# Elovl1 inhibitor Compound 27 versus vehicle for 7 days: membrane proteome of mouse Nras-mutant leukemic bone marrow cells on endothelial co-culture (1 to 244 of 2199)

Bone marrow from INR mice, which carry engineered Idh1 R132H, Npm1c and Nras G12D alleles and develop acute myeloid leukemia, was cultured on bone marrow endothelial cells. The cultures were treated for 7 days with 10 uM Compound 27 or vehicle (DMSO), and membrane fractions were analysed. Compound 27 inhibits Elovl1, the elongase that makes very long chain fatty acids for sphingolipids such as sphingomyelin. Nras-mutant leukemic cells are thought to depend on this pathway for lipid-raft signalling.

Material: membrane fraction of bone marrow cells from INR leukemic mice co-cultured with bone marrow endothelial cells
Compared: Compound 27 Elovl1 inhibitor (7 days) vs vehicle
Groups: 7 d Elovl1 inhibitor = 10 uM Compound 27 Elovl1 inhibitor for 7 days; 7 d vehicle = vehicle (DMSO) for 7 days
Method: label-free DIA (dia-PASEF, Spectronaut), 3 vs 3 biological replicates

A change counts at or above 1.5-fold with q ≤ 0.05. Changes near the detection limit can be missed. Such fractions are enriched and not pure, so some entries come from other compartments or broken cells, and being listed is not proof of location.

Of 8453 proteins tested, 1066 were higher and 1133 lower in “7 d Elovl1 inhibitor” than in “7 d vehicle”.

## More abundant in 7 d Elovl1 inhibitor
gene	factor	same_direction_in
Bcl7c	31-fold	2/2
Fam20c	16-fold	3/3
Cd36	13-fold	3/3
Siglec1	11-fold	3/3
Arg1	8.4-fold	3/3
C1qtnf6	7.9-fold	3/3
Acod1	7.7-fold	3/3
Ptges	7.5-fold	3/3
Ifit2	7.1-fold	3/3
Pf4	6.8-fold	3/3
Cd302	6.7-fold	3/3
Cfl1	6.6-fold	3/3
C1qa	6.6-fold	3/3
Lrr1	6.5-fold	2/2
Mt2	6.5-fold	3/3
Mrpl34	6.2-fold	3/3
Marcks	5.8-fold	3/3
Cd274	5.7-fold	3/3
C1qb	5.7-fold	3/3
Aif1	5.6-fold	3/3
Ltc4s	5.5-fold	3/3
Tnfrsf9	5.4-fold	3/3
Plxdc1	5.4-fold	3/3
Slamf7	5.1-fold	3/3
Aen	5.1-fold	3/3
Inhba	4.9-fold	3/3
Pi15	4.9-fold	3/3
Ttyh2	4.8-fold	3/3
Serpine1	4.7-fold	3/3
Mmp12	4.7-fold	3/3
Ca2	4.6-fold	3/3
C1qc	4.5-fold	3/3
Lipa	4.5-fold	3/3
Ino80	4.5-fold	3/3
Gpnmb	4.4-fold	3/3
Plxna1	4.4-fold	3/3
Rab20	4.3-fold	3/3
Tbxas1	4.3-fold	3/3
Epb41l1	4.3-fold	3/3
Slco2a1	4.2-fold	3/3
Tmem106a	4.2-fold	3/3
Il7r	4.1-fold	3/3
Plxnc1	4.1-fold	3/3
Mpeg1	4.1-fold	3/3
Acp5	4.1-fold	3/3
Lsp1	4-fold	3/3
Sgpl1	4-fold	3/3
Atp5mf	3.9-fold	3/3
Ccr5	3.9-fold	3/3
Fcgr1	3.8-fold	3/3
Slc15a3	3.8-fold	3/3
Rab30	3.7-fold	3/3
Slc37a2	3.7-fold	3/3
Eng	3.7-fold	3/3
Alcam	3.7-fold	3/3
Fbln2	3.7-fold	3/3
St3gal1	3.7-fold	3/3
Isg15	3.6-fold	3/3
P3h3	3.6-fold	3/3
Apobec1	3.6-fold	3/3
Anpep	3.6-fold	3/3
Ptafr	3.5-fold	3/3
Itga2	3.5-fold	3/3
Plvap	3.5-fold	3/3
Col4a1	3.5-fold	3/3
Rps29	3.5-fold	3/3
Slc7a11	3.4-fold	3/3
Fkbp10	3.4-fold	3/3
Smpdl3b	3.4-fold	3/3
Cmklr1	3.4-fold	3/3
Cxcl16	3.4-fold	3/3
Slit2	3.4-fold	3/3
Elovl1	3.4-fold	3/3
Gla	3.4-fold	3/3
Prkcb	3.3-fold	3/3
Trp53i11	3.3-fold	3/3
Hpgds	3.3-fold	3/3
Adgra2	3.3-fold	3/3
Gimap1	3.3-fold	3/3
Antxr1	3.3-fold	3/3
Egfl7	3.3-fold	3/3
Fv4	3.3-fold	3/3
Cd300lf	3.3-fold	3/3
Igfbp7	3.3-fold	3/3
Ctss	3.2-fold	3/3
Ms4a6b	3.2-fold	3/3
St3gal5	3.2-fold	3/3
Pxdn	3.2-fold	3/3
Laptm5	3.2-fold	3/3
Sulf2	3.2-fold	3/3

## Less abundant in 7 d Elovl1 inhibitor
gene_name	factor	same_direction_in
Vps37b	13-fold	3/3
Mrc2	11-fold	3/3
Ski	9.9-fold	2/2
Mrto4	9.2-fold	3/3
Sla2	9-fold	2/2
Chil3	8.8-fold	2/2
P01896	8.6-fold	3/3
Ak4	8.2-fold	3/3
Mrps17	8.1-fold	3/3
Atp5pd	7.7-fold	3/3
Atp5f1e	7.5-fold	3/3
Gpc3	7.4-fold	3/3
Thy1	7.3-fold	3/3
Mthfs	7.3-fold	3/3
Sytl1	7.2-fold	3/3
Klrb1f	6.7-fold	2/2
Pycr1	6.6-fold	3/3
Muc13	6.5-fold	3/3
Etv6	6.4-fold	3/3
Grpel1	6.4-fold	3/3
Arid5b	6.2-fold	3/3
Cxcr2	6.1-fold	3/3
Mrpl21	6.1-fold	3/3
Nup54	6-fold	3/3
Gpc1	6-fold	3/3
Hint2	6-fold	3/3
Ndufb7	5.9-fold	3/3
Hpgd	5.9-fold	3/3
Gatm	5.7-fold	3/3
Syn3	5.6-fold	3/3
Glod4	5.4-fold	3/3
Emc8	5.3-fold	3/3
Prpf18	5.1-fold	3/3
Cltb	5.1-fold	3/3
Txndc5	5.1-fold	3/3
Znf746	5-fold	2/2
Prtn3	5-fold	3/3
Raver1	5-fold	3/3
Tmod3	5-fold	3/3
Mki67	4.8-fold	3/3
Gmfb	4.8-fold	3/3
Hsh2d	4.7-fold	3/3
Scp2	4.6-fold	3/3
Fbp1	4.4-fold	3/3
Rbm8a	4.4-fold	3/3
Hmox2	4.4-fold	3/3
Lmnb1	4.3-fold	3/3
Svip	4.2-fold	3/3
Lyrm9	4.2-fold	3/3
Pfn2	4.2-fold	3/3
Baz1b	4.2-fold	3/3
Gnl2	4.1-fold	3/3
Cdh1	4.1-fold	3/3
Kif4	4.1-fold	3/3
Txndc12	4.1-fold	3/3
Pdia4	4.1-fold	3/3
Bpifc	4-fold	3/3
Hspa5	4-fold	3/3
Pdia3	4-fold	3/3
Sh3bp5l	4-fold	2/2
Ep400	4-fold	3/3
Uhrf1	4-fold	2/2
Utp3	4-fold	3/3
Entr1	3.9-fold	3/3
Mcf2l	3.9-fold	3/3
Endou	3.9-fold	3/3
Abitram	3.8-fold	3/3
Pdha1	3.8-fold	3/3
Suclg2	3.7-fold	3/3
Csnk2a2	3.7-fold	3/3
Zmynd11	3.7-fold	2/2
Septin9	3.7-fold	3/3
Btla	3.7-fold	2/2
Exosc6	3.7-fold	3/3
Hspe1	3.7-fold	3/3
Pik3ip1	3.7-fold	3/3
St13	3.7-fold	3/3
Gse1	3.7-fold	3/3
Kat14	3.7-fold	2/2
Med11	3.6-fold	3/3
Ndufa5	3.6-fold	3/3
Hdgf	3.6-fold	3/3
Pmvk	3.6-fold	3/3
Sh2b2	3.6-fold	3/3
Mdp1	3.6-fold	3/3
Macrod1	3.6-fold	3/3
Mta1	3.6-fold	3/3
Zbtb44	3.5-fold	2/2
Hspa1l	3.5-fold	3/3
Bcor	3.5-fold	3/3

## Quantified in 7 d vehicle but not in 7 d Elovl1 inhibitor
gene	replicates_detected
Pglyrp1	3/3
Borcs8	3/3
Ano1	3/3
Kmt2b	3/3
Ctdspl2	3/3
Cebpa	3/3
Flt3	3/3
Rrp15	3/3
Lgalsl	3/3
Mysm1	3/3
Znf516	3/3
Bahd1	3/3
Ctdspl	3/3
Rbak	3/3
Cdca2	3/3
Pbx1	3/3
Cdca5	3/3
Patz1	3/3
Plg	3/3
Mastl	3/3
Fancd2	3/3
Dnmt3a	3/3
Trerf1	3/3
Q9CRW3	3/3
Dffb	3/3
Kat6b	3/3
Hmbox1	3/3
Clns1a	3/3
Pbx3	3/3
Cdnf	3/3
Adgrl4	3/3
Sgo2a	3/3
Orc1	3/3
Kcnq5	3/3
Runx1	3/3
Cdkn2d	3/3
Nsd1	3/3
Ubn1	3/3
Casp8ap2	3/3
Slx4ip	3/3
Satb1	3/3
Mier2	3/3
Ddx10	3/3
Xrcc3	3/3
Mtus1	3/3
Adat2	3/3
Tjp3	3/3
Zmat5	3/3
Mis18bp1	3/3
Mxd1	3/3
Hjurp	3/3
Bcl7a	3/3
Cbx2	3/3
Mtbp	3/3
Znf24	3/3
Znf740	3/3
Cfap97	3/3
Arhgef39	3/3
Cdc7	3/3
Hrob	3/3
Lin54	3/3
Usp36	3/3
Atxn7	3/3
Sapcd2	3/3

Proteins typical of macrophages and complement rise with treatment, including C1qa, C1qb, Siglec1, Arginase-1, Aif1, Acod1 and Cd36. FLT3 and C/EBP-alpha were not detected in treated samples, and several mitochondrial ribosomal and ATP synthase subunits are lower. These are mixed primary cultures on endothelial feeder cells, so much of the change probably reflects a loss of leukemic blasts and a relative gain of macrophages, not changes within a single cell type.